Proximity partners of the p38 MAPK PMK-1 versus a GFP control in UV-irradiated Caenorhabditis elegans [1-155 of 310]

The p38 MAP kinase PMK-1 of C. elegans is activated by SEK-1 and mediates responses to pathogens and to stresses including DNA damage. TurboID was fused to PMK-1 or to GFP and expressed throughout the body from the eft-3 promoter. L4 worms were exposed to UV and given biotin for 3 hours, and labelled proteins were purified. Proteins more biotinylated by the PMK-1 fusion than by the GFP fusion are candidate PMK-1 neighbours after UV.

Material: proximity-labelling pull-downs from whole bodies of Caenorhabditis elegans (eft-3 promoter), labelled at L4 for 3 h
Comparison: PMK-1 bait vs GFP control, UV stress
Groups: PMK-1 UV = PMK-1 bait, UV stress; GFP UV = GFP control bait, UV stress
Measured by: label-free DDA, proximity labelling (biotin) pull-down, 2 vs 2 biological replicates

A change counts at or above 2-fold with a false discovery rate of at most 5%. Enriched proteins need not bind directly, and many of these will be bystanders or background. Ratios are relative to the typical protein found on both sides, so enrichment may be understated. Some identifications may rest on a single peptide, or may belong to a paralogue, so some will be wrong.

Of 4085 proteins compared, 310 were enriched.

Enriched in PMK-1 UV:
pmk-1, Mitogen-activated protein kinase pmk-1	350×
ptr-4, SSD domain-containing protein	36×
unc-61, Septin-type G domain-containing protein	33×
CELE_ZK484.3, Histone H1	24×
ina-1, Integrin alpha ina-1	21×
CELE_Y48G1C.10, Myotubularin phosphatase domain-containing protein	20×
mak-2, MAP kinase-activated protein kinase mak-2	19×
CELE_T23F4.2, Uncharacterized protein	19×
pgp-12, p-GlycoProtein related	17×
rskn-2, Putative ribosomal protein S6 kinase alpha-2	15×
ccnk-1, CYCLIN domain-containing protein	15×
cdh-10, CaDHerin family	15×
sek-1, Dual specificity mitogen-activated protein kinase kinase sek-1	13×
tin-10, Mitochondrial import inner membrane translocase subunit Tim10	13×
ceh-100, C. Elegans Homeobox	13×
gtf-2e1, Transcription initiation factor IIE subunit alpha	13×
farl-11, DUF3402 domain-containing protein	12×
rae-1, mRNA export factor rae-1	12×
CELE_F10G7.9, C3H1-type domain-containing protein	11×
del-6, DEgenerin Like	9.8×
nhr-80, Nuclear hormone receptor family member nhr-80	9.7×
F44E2.7, Putative zinc finger protein F44E2.7	9.2×
nhr-12, Nuclear hormone receptor family member nhr-12	9×
ppk-2, PIPK domain-containing protein	8.9×
figl-1, Fidgetin-like protein 1	8.7×
rnp-6, Poly(U)-binding-splicing factor rnp-6	8.4×
C33F10.14, Semialdhyde_dh domain-containing protein	8.3×
sumv-2, Protein sumv-2	8.1×
CELE_Y67D8A.2, Phosphorylase b kinase regulatory subunit	7.8×
lfe-2, Inositol-trisphosphate 3-kinase homolog	7.7×
pus-1, PseudoU_synth_1 domain-containing protein	7.6×
ceh-38, One cut domain family member	7.6×
znf-593, Zinc finger protein 593 homolog	7.6×
atg-2, Autophagy-related protein 2	7.6×
drr-2, RRM domain-containing protein	7.4×
trm-1, tRNA (guanine(26)-N(2))-dimethyltransferase	7.4×
nhr-28, Nuclear hormone receptor family member nhr-28	7.4×
H14A12.3, Protein rogdi homolog	7×
clec-36, C-type LECtin	6.9×
mlt-2, ANK_REP_REGION domain-containing protein	6.8×
lin-9, Protein lin-9	6.8×
mak-1, MAP kinase-activated protein kinase mak-1	6.7×
mtm-5, Myotubularin-related protein 5	6.6×
CELE_Y53F4B.9, AAA+ ATPase domain-containing protein	6.5×
mys-2, Histone acetyltransferase	6.4×
attf-3, C2H2-type domain-containing protein	6.4×
spr-5, Lysine-specific histone demethylase 1	6.3×
attf-6, AT hook Transcription Factor family	6.2×
jmjd-1.2, JmjC domain-containing protein	6.2×
snpc-4, snRNA-activating protein complex subunit 4 homolog	6.2×
noah-2, NOmpA Homolog (Drosophila nompA: no mechanoreceptor potential A)	6.1×
rskn-1, Ribosomal protein S6 kinase	6.1×
CELE_F48F7.6, Zf-C4pol domain-containing protein	6×
CELE_F40A3.2, EGF-like domain-containing protein	6×
B0303.11, Solute carrier family 12 protein B0303.11	5.8×
CELE_M03C11.3, PH domain-containing protein	5.7×
AC3.5, Aminopeptidase-like protein AC3.5	5.6×
CELE_Y50D7A.3, Phosphorylase kinase	5.6×
mdt-26, TFIIS N-terminal domain-containing protein	5.3×
ras-1, GTP binding protein	5.3×
tads-1, Replication termination factor 2	5.3×
C23H3.5, DUF4477 domain-containing protein	5.2×
pbo-1, EF-hand domain-containing protein	5.2×
ess-2, Splicing factor ESS-2	5.1×
C14B9.8, Probable phosphorylase b kinase regulatory subunit alpha	5.1×
F10E9.3, Uncharacterized protein F10E9.3	5.1×
ZC434.4, Ribosomal RNA-processing protein 7 homolog	5×
sek-4, Protein kinase domain-containing protein	5×
CELE_Y37E11B.5, tRNA-dihydrouridine(47) synthase	4.9×
mes-2, Histone-lysine N-methyltransferase mes-2	4.9×
zig-11, Ig-like domain-containing protein	4.8×
mtm-1, Phosphatidylinositol-3,5-bisphosphate 3-phosphatase mtm-1	4.8×
taf-6.2, TAF6_C domain-containing protein	4.8×
rfc-3, RFC (DNA replication factor) family	4.8×
gpb-1, Guanine nucleotide-binding protein subunit beta-1	4.7×
nhr-41, Nuclear Hormone Receptor family	4.7×
CELE_ZK154.5, Flocculation protein FLO11-like	4.7×
mfap-1, Microfibrillar-associated protein 1	4.7×
rad-26, Helicase ARIP4	4.6×
CELE_R151.8, SANT domain-containing protein	4.6×
C39E9.12, SAP domain-containing protein	4.6×
CELE_F08F8.9, Uncharacterized protein	4.6×
dgn-1, Dystroglycan	4.6×
CELE_T05A12.3, Protein SPT2 homolog	4.6×
vhp-1, Protein-tyrosine-phosphatase	4.6×
cyn-16, PPIase cyclophilin-type domain-containing protein	4.5×
CELE_T19B10.5, PDZ domain-containing protein	4.5×
C14B1.8, FGFR1 oncogene partner 2 homolog	4.5×
acy-1, Adenylyl CYclase	4.5×
CELE_W02A11.1, tRNA (adenine(58)-N(1))-methyltransferase catalytic subunit TRMT61A	4.4×
lig-1, DNA ligase 1	4.4×
swsn-9, Bromo domain-containing protein	4.4×
C23H3.2, DUF3810 domain-containing protein	4.4×
grh-1, Grainyhead-like protein 1 homolog	4.3×
cyk-4, CYtoKinesis defect	4.3×
hmg-1.2, High mobility group protein 1.2	4.3×
atf-7, Transcription factor atf-7	4.1×
cyn-4, Peptidyl-prolyl cis-trans isomerase 4	4×
CELE_W02F12.4, Exodeoxyribonuclease III	4×
CELE_M01G5.1, Casc1_N domain-containing protein	3.9×
lin-15B, Protein lin-15B	3.9×
sumv-1, Protein sumv-1	3.9×
nhr-66, Nuclear hormone receptor family member nhr-66	3.8×
nsy-7, Transcription factor nsy-7	3.8×
gtf-2e2, Transcription initiation factor IIE subunit beta	3.8×
taf-3, PHD-type domain-containing protein	3.8×
oac-20, NRF domain-containing protein	3.7×
smr-1, SMN (Survival of Motor Neuron protein) Related	3.7×
rga-8, Rho-GAP domain-containing protein	3.7×
CELE_T20F7.1, C2H2-type domain-containing protein	3.6×
CELE_ZK858.7, tRNA (adenine(58)-N(1))-methyltransferase non-catalytic subunit TRM6	3.6×
CELE_M4.1, FHA domain-containing protein	3.6×
tra-2, Sex-determining transformer protein 2	3.6×
gad-1, Gastrulation defective protein 1	3.6×
C09F9.2, EGF-like domain-containing protein	3.6×
CELE_Y67D2.7, Early ELOngation arrest	3.5×
trr-1, Transcription-associated protein 1	3.5×
sftb-1, SF3b1 domain-containing protein	3.4×
CELE_F18C12.3, SRF-dependent transcription regulation-associated protein	3.4×
hsf-1, Heat shock transcription factor hsf-1	3.4×
ddx-46, RNA helicase	3.4×
hum-1, Heavy chain, Unconventional Myosin	3.3×
cdc-73, Cell division cycle protein 73	3.3×
him-18, High Incidence of Males (Increased X chromosome loss)	3.3×
CELE_K04C1.2, SAM domain-containing protein	3.3×
C34C12.2, Fibronectin type-III domain-containing protein	3.3×
CELE_T23G7.3, G-patch domain-containing protein	3.2×
frg-1, Protein FRG1 homolog	3.2×
aqp-8, AQuaPorin or aquaglyceroporin related	3.2×
ceh-74, Homeobox domain-containing protein	3.2×
kvs-1, BTB domain-containing protein	3.2×
CELE_Y39E4B.10, NR LBD domain-containing protein	3.2×
ssl-1, Helicase ssl-1	3.1×
acl-3, Tafazzin family protein	3.1×
lin-56, Protein lin-56	3.1×
F26A3.7, Uncharacterized protein F26A3.7	3×
arf-1.1, ADP-ribosylation factor 1-like 1	3×
CELE_R11H6.5, DZF domain-containing protein	3×
jhdm-1, JmjC domain-containing histone demethylation protein 1	3×
attf-4, AT hook-containing protein attf-4	3×
C49H3.6, CortBP2 domain-containing protein	3×
dcn-1, Defective in cullin neddylation protein 1	3×
sftb-6, Splicing factor 3B subunit 6-like protein	3×
wdr-20, WD repeat-containing protein 20 homolog	2.9×
dpl-1, Transcription factor dpl-1	2.9×
ZK370.4, Patatin-like phospholipase domain-containing protein ZK370.4	2.9×
ipla-7, PNPLA domain-containing protein	2.9×
klp-19, Kinesin-like protein klp-19	2.9×
CELE_Y58A7A.5, Uncharacterized protein	2.9×
rtfo-1, RNA polymerase-associated protein RTF1 homolog	2.9×
rbm-5, RNA Binding Motif protein homolog	2.9×
CELE_F58B3.4, NUC153 domain-containing protein	2.9×
rml-4, NAD(P)-bd_dom domain-containing protein	2.9×
clec-26, C-type LECtin	2.9×
prp-3, Yeast PRP (Splicing factor) related	2.9×

SEK-1, MAK-2 and RSKN-2 rank among the top enriched proteins, alongside the septin UNC-61, the integrin INA-1 and several transcription factors such as NHR-80 and NHR-12. Both baits were irradiated, so the list shows PMK-1 proximity under UV rather than a UV-induced change.